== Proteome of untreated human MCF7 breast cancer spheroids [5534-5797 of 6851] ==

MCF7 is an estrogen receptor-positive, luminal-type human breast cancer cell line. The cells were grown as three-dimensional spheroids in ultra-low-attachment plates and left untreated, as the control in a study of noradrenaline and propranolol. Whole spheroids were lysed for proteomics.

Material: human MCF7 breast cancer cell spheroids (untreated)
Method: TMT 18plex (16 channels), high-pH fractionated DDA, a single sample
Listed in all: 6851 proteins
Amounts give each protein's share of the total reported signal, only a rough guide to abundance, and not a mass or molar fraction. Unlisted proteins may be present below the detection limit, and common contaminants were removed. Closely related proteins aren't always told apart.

Rank	Gene	Amount (ppm)
5534	KDM1B	5.8
5535	MID1IP1	5.8
5536	MED15	5.8
5537	MLLT10	5.8
5538	PTP4A1	5.8
5539	PATZ1	5.8
5540	JUND	5.8
5541	ZNF280C	5.7
5542	DCBLD2	5.7
5543	SMG5	5.7
5544	SARDH	5.7
5545	DENND4A	5.7
5546	CERS6	5.7
5547	MRS2	5.7
5548	GON7	5.7
5549	MLX	5.7
5550	DOHH	5.7
5551	GSTA1	5.7
5552	DCP1B	5.7
5553	EIPR1	5.7
5554	RHOF	5.7
5555	MANBAL	5.7
5556	RGL2	5.7
5557	FAM118B	5.7
5558	BIRC5	5.6
5559	NOL8	5.6
5560	CADM1	5.6
5561	TTK	5.6
5562	TOR3A	5.6
5563	CCNY	5.6
5564	KDM2B	5.6
5565	CAMK4	5.6
5566	DHRS11	5.6
5567	CPVL	5.6
5568	ANKIB1	5.6
5569	TAF5L	5.6
5570	ZNF93	5.6
5571	MTMR2	5.6
5572	AFAP1L2	5.6
5573	ATP5ME	5.6
5574	DSTYK	5.6
5575	ANKRD27	5.6
5576	RAB6B	5.6
5577	WDR81	5.6
5578	TADA3	5.6
5579	TBPL2	5.6
5580	TADA2B	5.6
5581	CDR2L	5.6
5582	ULK1	5.6
5583	IRX5	5.6
5584	PCMTD1	5.6
5585	FBXO45	5.6
5586	ESPN	5.6
5587	UNC119	5.6
5588	FHIT	5.5
5589	PDZD8	5.5
5590	MTMR3	5.5
5591	DYRK1A	5.5
5592	CMTM4	5.5
5593	CNOT4	5.5
5594	SC5D	5.5
5595	PIGA	5.5
5596	SLC19A1	5.5
5597	KAT5	5.5
5598	TOX4	5.5
5599	SLC25A30	5.5
5600	KHDC4	5.5
5601	CYTH1	5.5
5602	MRPS12	5.5
5603	OSTM1	5.5
5604	PARP12	5.5
5605	COQ8A	5.5
5606	FBXW5	5.5
5607	FTSJ1	5.5
5608	ESRRA	5.5
5609	RPS6KB2	5.5
5610	HCFC2	5.4
5611	TAB1	5.4
5612	ACTN3	5.4
5613	HYDIN	5.4
5614	LZTS2	5.4
5615	KYAT1	5.4
5616	DNAAF10	5.4
5617	PTPN14	5.4
5618	MCAT	5.4
5619	ZBTB11	5.4
5620	UVRAG	5.4
5621	PARP2	5.4
5622	KDM4C	5.4
5623	ING2	5.4
5624	ZZZ3	5.4
5625	MTMR6	5.4
5626	RECQL4	5.4
5627	RUBCN	5.4
5628	GNAI1	5.4
5629	SH3PXD2A	5.4
5630	BEND3	5.4
5631	SLC35A2	5.4
5632	POMGNT1	5.3
5633	GEMIN8	5.3
5634	RERE	5.3
5635	NSUN4	5.3
5636	NT5C3B	5.3
5637	ZSCAN18	5.3
5638	PLEKHO2	5.3
5639	H2BC26	5.3
5640	LIN7A	5.3
5641	KMT2B	5.3
5642	NOA1	5.3
5643	TRPM7	5.3
5644	PACS2	5.3
5645	MIEF1	5.3
5646	DIPK2A	5.3
5647	RNF2	5.3
5648	CCDC174	5.3
5649	TUSC1	5.3
5650	GTPBP2	5.3
5651	HINT2	5.3
5652	SIRT6	5.3
5653	ORC5	5.3
5654	PNMA1	5.2
5655	SMPDL3A	5.2
5656	DENND6A	5.2
5657	PEX10	5.2
5658	SLC30A6	5.2
5659	MTERF3	5.2
5660	BUB1	5.2
5661	NFIA	5.2
5662	CWC25	5.2
5663	SH3YL1	5.2
5664	KRAS	5.2
5665	COP1	5.2
5666	ARL6	5.2
5667	PIK3C2B	5.2
5668	C2CD2L	5.2
5669	CERS4	5.2
5670	CHTF18	5.2
5671	CRBN	5.1
5672	RAC3	5.1
5673	TADA1	5.1
5674	KAT6B	5.1
5675	MBLAC2	5.1
5676	HAUS4	5.1
5677	SIX5	5.1
5678	NSUN5	5.1
5679	DCUN1D4	5.1
5680	ZNF768	5.1
5681	F8A1	5.1
5682	KIF1A	5.1
5683	ATAT1	5.1
5684	UBA7	5.1
5685	GLIPR2	5.1
5686	C11orf52	5
5687	TXNL4B	5
5688	CCND3	5
5689	GRAMD4	5
5690	CUTA	5
5691	TMC4	5
5692	CDH3	5
5693	CORO2A	5
5694	OSBP2	5
5695	BMPR2	5
5696	MAP3K4	5
5697	NAA16	5
5698	ZNF703	5
5699	ZNF668	5
5700	TRIM11	5
5701	DNAJC30	5
5702	CHD9	4.9
5703	HAUS2	4.9
5704	WBP4	4.9
5705	IBA57	4.9
5706	PLEKHG3	4.9
5707	WDSUB1	4.9
5708	MAP3K6	4.9
5709	SMTN	4.9
5710	ING1	4.9
5711	HLA-H	4.9
5712	GGNBP2	4.9
5713	HOMER2	4.9
5714	PCDH1	4.9
5715	SNX13	4.9
5716	VMA21	4.9
5717	GPATCH2	4.9
5718	IFT74	4.9
5719	SNAPC5	4.9
5720	CEP41	4.9
5721	PRKAB1	4.9
5722	SUSD2	4.9
5723	ITPR1	4.9
5724	EIF2AK1	4.9
5725	VSIR	4.9
5726	WWP1	4.8
5727	KMT2C	4.8
5728	AIRIM	4.8
5729	AGTPBP1	4.8
5730	PLCB4	4.8
5731	SLC25A35	4.8
5732	SLFN11	4.8
5733	NCK2	4.8
5734	FBH1	4.8
5735	PLEKHB2	4.8
5736	DSC2	4.8
5737	RPUSD4	4.8
5738	FCF1	4.8
5739	PHLDB3	4.8
5740	EEIG1	4.7
5741	DENND4B	4.7
5742	ARG2	4.7
5743	USP54	4.7
5744	IFT52	4.7
5745	YEATS2	4.7
5746	ELOVL5	4.7
5747	PRKX	4.7
5748	TRAPPC2B	4.7
5749	SFT2D2	4.7
5750	TLCD3A	4.7
5751	SMYD2	4.7
5752	AMBRA1	4.7
5753	SMYD4	4.7
5754	HIF1AN	4.7
5755	RHBDF1	4.7
5756	GYG2	4.7
5757	TENT4B	4.7
5758	GPR108	4.7
5759	SIK3	4.7
5760	CEP135	4.7
5761	WDR41	4.6
5762	PGM5	4.6
5763	ALG12	4.6
5764	REEP4	4.6
5765	MORC4	4.6
5766	REPIN1	4.6
5767	ZCCHC3	4.6
5768	GXYLT1	4.6
5769	FHL1	4.6
5770	POLG	4.6
5771	MAOA	4.6
5772	KIF21B	4.6
5773	MCUB	4.6
5774	TEAD3	4.6
5775	B4GALT3	4.6
5776	TUSC2	4.6
5777	VLDLR	4.6
5778	ORMDL3	4.6
5779	MICAL2	4.6
5780	MAP3K20	4.6
5781	ZFP62	4.6
5782	IDNK	4.6
5783	GPS2	4.6
5784	KDM6A	4.5
5785	ATAD2B	4.5
5786	C2orf68	4.5
5787	LONRF2	4.5
5788	FADS3	4.5
5789	TOB2	4.5
5790	RAD51C	4.5
5791	RDH13	4.5
5792	KLHDC2	4.5
5793	GALNT13	4.5
5794	DALRD3	4.5
5795	ARHGAP27	4.5
5796	PRPF18	4.5
5797	SNX33	4.5